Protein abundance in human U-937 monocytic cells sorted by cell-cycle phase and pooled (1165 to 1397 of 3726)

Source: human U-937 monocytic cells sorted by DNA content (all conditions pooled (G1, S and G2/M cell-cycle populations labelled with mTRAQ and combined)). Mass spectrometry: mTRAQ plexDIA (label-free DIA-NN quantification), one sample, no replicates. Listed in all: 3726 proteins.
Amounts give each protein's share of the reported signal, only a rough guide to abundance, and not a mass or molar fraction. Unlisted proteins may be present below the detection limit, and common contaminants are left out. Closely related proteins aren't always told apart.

  YTHDF1, YTH domain-containing family protein 1; 0.014%
  SELENOH, Selenoprotein H; 0.014%
  USP9X, Ubiquitin carboxyl-terminal hydrolase 9X; 0.014%
  EIF3K, Eukaryotic translation initiation factor 3 subunit K; 0.014%
  NHP2, H/ACA ribonucleoprotein complex subunit 2; 0.014%
  ME2, NAD-dependent malic enzyme, mitochondrial; 0.014%
  AIP, AH receptor-interacting protein; 0.014%
  PNN, Pinin; 0.014%
  DPY30, Protein dpy-30 homolog; 0.014%
  CLINT1, Clathrin interactor 1; 0.014%
  STAU1, Double-stranded RNA-binding protein Staufen homolog 1; 0.014%
  HEXA, Beta-hexosaminidase subunit alpha; 0.014%
  FAM3C, Protein FAM3C; 0.014%
  PSMD1, 26S proteasome non-ATPase regulatory subunit 1; 0.014%
  RSU1, Ras suppressor protein 1; 0.014%
  RNMT, mRNA cap guanine-N(7) methyltransferase; 0.014%
  RAP1B/RAP1A, Ras-related protein Rap-1b; 0.014%
  RCSD1, CapZ-interacting protein; 0.014%
  NCAPD2, Condensin complex subunit 1; 0.013%
  PSAT1, Phosphoserine aminotransferase; 0.013%
  ZNF622, Cytoplasmic 60S subunit biogenesis factor ZNF622; 0.013%
  RAP1A, Ras-related protein Rap-1A; 0.013%
  WDR74, WD repeat-containing protein 74; 0.013%
  IDI1, Isopentenyl-diphosphate Delta-isomerase 1; 0.013%
  PRMT3, Protein arginine N-methyltransferase 3; 0.013%
  STAT1, Signal transducer and activator of transcription 1-alpha/beta; 0.013%
  RAB5C, Ras-related protein Rab-5C; 0.013%
  SF1, Splicing factor 1; 0.013%
  S100A10, Protein S100-A10; 0.013%
  UGGT1, UDP-glucose:glycoprotein glucosyltransferase 1; 0.013%
  NANS, N-acetylneuraminate-9-phosphate synthase; 0.013%
  LGALS3, Galectin-3; 0.013%
  SLC25A3, Solute carrier family 25 member 3; 0.013%
  SRSF9, Serine/arginine-rich splicing factor 9; 0.013%
  PPP1CC/PPP1CA/PPP1CB, Serine/threonine-protein phosphatase PP1-gamma catalytic subunit; 0.013%
  ACTBL2, Beta-actin-like protein 2; 0.013%
  GTF2I, General transcription factor II-I; 0.013%
  NUP62, Nuclear pore glycoprotein p62; 0.013%
  CD36, Platelet glycoprotein 4; 0.013%
  WBP11, WW domain-binding protein 11; 0.013%
  FLOT2, Flotillin-2; 0.013%
  NIPSNAP3A, Protein NipSnap homolog 3A; 0.013%
  UBA3, NEDD8-activating enzyme E1 catalytic subunit; 0.013%
  IPO4, Importin-4; 0.013%
  RNPS1, RNA-binding protein with serine-rich domain 1; 0.013%
  BZW1, eIF5-mimic protein 2; 0.013%
  RHOG, Rho-related GTP-binding protein RhoG; 0.013%
  UBE3C, Ubiquitin-protein ligase E3C; 0.013%
  IDE, Insulin-degrading enzyme; 0.013%
  RNASEH2A, Ribonuclease H2 subunit A; 0.013%
  DECR1, 2,4-dienoyl-CoA reductase [(3E)-enoyl-CoA-producing], mitochondrial; 0.013%
  RNF20, E3 ubiquitin-protein ligase BRE1A; 0.013%
  ALYREF, THO complex subunit 4; 0.013%
  ZMPSTE24, CAAX prenyl protease 1 homolog; 0.013%
  NDUFB3, NADH dehydrogenase [ubiquinone] 1 beta subcomplex subunit 3; 0.013%
  LSP1, Lymphocyte-specific protein 1; 0.013%
  SEPTIN2, Septin-2; 0.013%
  NAPA, Alpha-soluble NSF attachment protein; 0.013%
  CST7, Cystatin-F; 0.013%
  PICALM, Phosphatidylinositol-binding clathrin assembly protein; 0.013%
  PSME2, Proteasome activator complex subunit 2; 0.013%
  HTT, Huntingtin; 0.013%
  EIF4E, Eukaryotic translation initiation factor 4E; 0.013%
  RPA3, Replication protein A 14 kDa subunit; 0.013%
  FIP1L1, Pre-mRNA 3'-end-processing factor FIP1; 0.013%
  VAMP2, Vesicle-associated membrane protein 2; 0.013%
  PRKCD, Protein kinase C delta type; 0.013%
  CBFB, Core-binding factor subunit beta; 0.013%
  SH3BP1, SH3 domain-binding protein 1; 0.013%
  PRPSAP1, Phosphoribosyl pyrophosphate synthase-associated protein 1; 0.013%
  DCTN6, Dynactin subunit 6; 0.013%
  PSMB3, Proteasome subunit beta type-3; 0.013%
  ABCF2, ATP-binding cassette sub-family F member 2; 0.013%
  RPS27L, Ribosomal protein eS27-like; 0.013%
  GIGYF2, GRB10-interacting GYF protein 2; 0.013%
  SUMO2, Small ubiquitin-related modifier 2; 0.013%
  NEK9, Serine/threonine-protein kinase Nek9; 0.013%
  CHORDC1, Cysteine and histidine-rich domain-containing protein 1; 0.013%
  ILK, Scaffold protein ILK; 0.013%
  ENSA, Alpha-endosulfine; 0.013%
  RALY, RNA-binding protein Raly; 0.013%
  SAP30BP, SAP30-binding protein; 0.013%
  PBDC1, Protein PBDC1; 0.013%
  TMOD3, Tropomodulin-3; 0.013%
  RAVER1, Ribonucleoprotein PTB-binding 1; 0.013%
  GTF3C4, General transcription factor 3C polypeptide 4; 0.013%
  MRTO4, mRNA turnover protein 4 homolog; 0.013%
  PYGB, Glycogen phosphorylase, brain form; 0.013%
  XRN2, 5'-3' exoribonuclease 2; 0.012%
  SERPINB8, Serpin B8; 0.012%
  PABPC4, Polyadenylate-binding protein 4; 0.012%
  TBCE, Tubulin-specific chaperone E; 0.012%
  STK26, Serine/threonine-protein kinase 26; 0.012%
  SMARCC1, SWI/SNF complex subunit SMARCC1; 0.012%
  RRM1, Ribonucleoside-diphosphate reductase large subunit; 0.012%
  RNASET2, Ribonuclease T2; 0.012%
  TRAPPC3, Trafficking protein particle complex subunit 3; 0.012%
  IARS1, Isoleucine--tRNA ligase, cytoplasmic; 0.012%
  NAPRT, Nicotinate phosphoribosyltransferase; 0.012%
  BAX, Apoptosis regulator BAX; 0.012%
  DOK2, Docking protein 2; 0.012%
  VAMP8, Vesicle-associated membrane protein 8; 0.012%
  REEP5, Receptor expression-enhancing protein 5; 0.012%
  SNRPA, U1 small nuclear ribonucleoprotein A; 0.012%
  ZNF207, BUB3-interacting and GLEBS motif-containing protein ZNF207; 0.012%
  DNM1L, Dynamin-1-like protein; 0.012%
  TRIM25, E3 ubiquitin/ISG15 ligase TRIM25; 0.012%
  GALE, UDP-glucose 4-epimerase; 0.012%
  RBBP5, Retinoblastoma-binding protein 5; 0.012%
  UBAP2L, Ubiquitin-associated protein 2-like; 0.012%
  JPT2, Jupiter microtubule associated homolog 2; 0.012%
  SKIC8, Superkiller complex protein 8; 0.012%
  WDR36, WD repeat-containing protein 36; 0.012%
  DOK3, Docking protein 3; 0.012%
  TMED5, Transmembrane emp24 domain-containing protein 5; 0.012%
  SMC4, Structural maintenance of chromosomes protein 4; 0.012%
  DYNC1I2, Cytoplasmic dynein 1 intermediate chain 2; 0.012%
  PITPNB, Phosphatidylinositol transfer protein beta isoform; 0.012%
  SERPINB6, Serpin B6; 0.012%
  PHKA2, Phosphorylase b kinase regulatory subunit alpha, liver isoform; 0.012%
  KYNU, Kynureninase; 0.012%
  ADGRE5, Adhesion G protein-coupled receptor E5; 0.012%
  PECAM1, Platelet endothelial cell adhesion molecule; 0.012%
  DIS3, Exosome complex exonuclease RRP44; 0.012%
  TWF2, Twinfilin-2; 0.012%
  UBAC1, Ubiquitin-associated domain-containing protein 1; 0.012%
  LSM4, U6 snRNA-associated Sm-like protein LSm4; 0.012%
  AIMP2, Aminoacyl tRNA synthase complex-interacting multifunctional protein 2; 0.012%
  SERF2, Small EDRK-rich factor 2; 0.012%
  PGAM5, Serine/threonine-protein phosphatase PGAM5, mitochondrial; 0.012%
  TDP1, Tyrosyl-DNA phosphodiesterase 1; 0.012%
  RBM17, Splicing factor 45; 0.012%
  COPS2, COP9 signalosome complex subunit 2; 0.012%
  TMSB4X, Thymosin beta-4; 0.012%
  FCAR, Immunoglobulin alpha Fc receptor; 0.012%
  ATG7, Ubiquitin-like modifier-activating enzyme ATG7; 0.012%
  ATP6V1C1, V-type proton ATPase subunit C 1; 0.012%
  SH3KBP1, SH3 domain-containing kinase-binding protein 1; 0.012%
  WIPF1, WAS/WASL-interacting protein family member 1; 0.012%
  RNASEL, 2-5A-dependent ribonuclease; 0.012%
  MRPL47, Large ribosomal subunit protein uL29m; 0.012%
  CD44, CD44 antigen; 0.012%
  BUB3, Mitotic checkpoint protein BUB3; 0.012%
  GNL3, Guanine nucleotide-binding protein-like 3; 0.012%
  POP1, Ribonucleases P/MRP protein subunit POP1; 0.012%
  MX1, Interferon-induced GTP-binding protein Mx1; 0.012%
  VPS4B, Vacuolar protein sorting-associated protein 4B; 0.012%
  COX7A2, Cytochrome c oxidase subunit 7A2, mitochondrial; 0.012%
  VWA5A, von Willebrand factor A domain-containing protein 5A; 0.012%
  LCP2, Lymphocyte cytosolic protein 2; 0.012%
  EDC4, Enhancer of mRNA-decapping protein 4; 0.012%
  OVCA2, Esterase OVCA2; 0.012%
  UCK2, Uridine-cytidine kinase 2; 0.012%
  NDUFS3, NADH dehydrogenase [ubiquinone] iron-sulfur protein 3, mitochondrial; 0.012%
  IDH3A, Isocitrate dehydrogenase [NAD] subunit alpha, mitochondrial; 0.012%
  NLN, Neurolysin, mitochondrial; 0.012%
  PIN1, Peptidyl-prolyl cis-trans isomerase NIMA-interacting 1; 0.012%
  SMNDC1, Survival of motor neuron-related-splicing factor 30; 0.012%
  MSH2, DNA mismatch repair protein Msh2; 0.012%
  PLPBP, Pyridoxal phosphate homeostasis protein; 0.012%
  CPVL, Probable serine carboxypeptidase CPVL; 0.012%
  DYNC1LI1, Cytoplasmic dynein 1 light intermediate chain 1; 0.012%
  INF2, Inverted formin-2; 0.012%
  APOBR, Apolipoprotein B receptor; 0.012%
  ANKHD1, Ankyrin repeat and KH domain-containing protein 1; 0.012%
  KIF2C, Kinesin-like protein KIF2C; 0.012%
  LIG1, DNA ligase 1; 0.012%
  SYMPK, Symplekin; 0.011%
  PIK3AP1, Phosphoinositide 3-kinase adapter protein 1; 0.011%
  S100A8, Protein S100-A8; 0.011%
  RRP8, Ribosomal RNA-processing protein 8; 0.011%
  SUCLA2, Succinate--CoA ligase [ADP-forming] subunit beta, mitochondrial; 0.011%
  IGBP1, Immunoglobulin-binding protein 1; 0.011%
  ITGA5, Integrin alpha-5; 0.011%
  SMARCC2, SWI/SNF complex subunit SMARCC2; 0.011%
  GLRX, Glutaredoxin-1; 0.011%
  ARRB2, Beta-arrestin-2; 0.011%
  TPD52L2, Tumor protein D54; 0.011%
  LYPLA1, Acyl-protein thioesterase 1; 0.011%
  NT5C2, Cytosolic purine 5'-nucleotidase; 0.011%
  UNC13D, Protein unc-13 homolog D; 0.011%
  KDM6A, Lysine-specific demethylase 6A; 0.011%
  H2AC11/H2AC20/H2AC18/…, Histone H2A type 1; 0.011%
  DLAT, Dihydrolipoyllysine-residue acetyltransferase component of pyruvate dehydrogenase complex, mitochondrial; 0.011%
  SRI, Sorcin; 0.011%
  ACTL8, Actin-like protein 8; 0.011%
  PYGM, Glycogen phosphorylase, muscle form; 0.011%
  SMAP, Small acidic protein; 0.011%
  ZC3H15, Zinc finger CCCH domain-containing protein 15; 0.011%
  ERGIC2, Endoplasmic reticulum-Golgi intermediate compartment protein 2; 0.011%
  CAPNS1, Calpain small subunit 1; 0.011%
  COPS7A, COP9 signalosome complex subunit 7a; 0.011%
  TXLNA, Alpha-taxilin; 0.011%
  TMPO, Lamina-associated polypeptide 2, isoform alpha; 0.011%
  EPS15L1, Epidermal growth factor receptor substrate 15-like 1; 0.011%
  ATXN2L, Ataxin-2-like protein; 0.011%
  DDX23, Probable ATP-dependent RNA helicase DDX23; 0.011%
  CRYBG1, Beta/gamma crystallin domain-containing protein 1; 0.011%
  RRS1, Ribosome biogenesis regulatory protein homolog; 0.011%
  DUS3L, tRNA-dihydrouridine(47) synthase [NAD(P)(+)]-like; 0.011%
  TTC1, Tetratricopeptide repeat protein 1; 0.011%
  PXK, PX domain-containing protein kinase-like protein; 0.011%
  GAR1, H/ACA ribonucleoprotein complex subunit 1; 0.011%
  CTU2, Cytoplasmic tRNA 2-thiolation protein 2; 0.011%
  CTSH, Pro-cathepsin H; 0.011%
  SRP72, Signal recognition particle subunit SRP72; 0.011%
  ZNG1B/ZNG1A, Zinc-regulated GTPase metalloprotein activator 1B; 0.011%
  TUBB2A/TUBB2B, Tubulin beta-2A chain; 0.011%
  NAA10, N-alpha-acetyltransferase 10; 0.011%
  ZRANB2, Zinc finger Ran-binding domain-containing protein 2; 0.011%
  AKAP8, A-kinase anchor protein 8; 0.011%
  ATP5PB, ATP synthase peripheral stalk subunit b, mitochondrial; 0.011%
  ADA2, Adenosine deaminase 2; 0.011%
  RNASEH2C, Ribonuclease H2 subunit C; 0.011%
  SNX2, Sorting nexin-2; 0.011%
  ANXA7, Annexin A7; 0.011%
  OXSR1, Serine/threonine-protein kinase OSR1; 0.011%
  FTL, Ferritin light chain; 0.011%
  ARHGAP15, Rho GTPase-activating protein 15; 0.011%
  UAP1L1, UDP-N-acetylhexosamine pyrophosphorylase-like protein 1; 0.011%
  NIFK, MKI67 FHA domain-interacting nucleolar phosphoprotein; 0.011%
  ACBD3, Golgi resident protein GCP60; 0.011%
  BAZ1B, Tyrosine-protein kinase BAZ1B; 0.011%
  TFAM, Transcription factor A, mitochondrial; 0.011%
  SRRM2, Serine/arginine repetitive matrix protein 2; 0.011%
  TRMT112, Multifunctional methyltransferase subunit TRM112-like protein; 0.011%
  BSDC1, BSD domain-containing protein 1; 0.011%
  BACC1, BPTF-associated chromatin complex component 1; 0.011%
  DIDO1, Death-inducer obliterator 1; 0.011%
  PRKAR1A, cAMP-dependent protein kinase type I-alpha regulatory subunit; 0.011%
  PMPCB, Mitochondrial-processing peptidase subunit beta; 0.011%
  CRTAP, Cartilage-associated protein; 0.011%
  CCDC47, PAT complex subunit CCDC47; 0.011%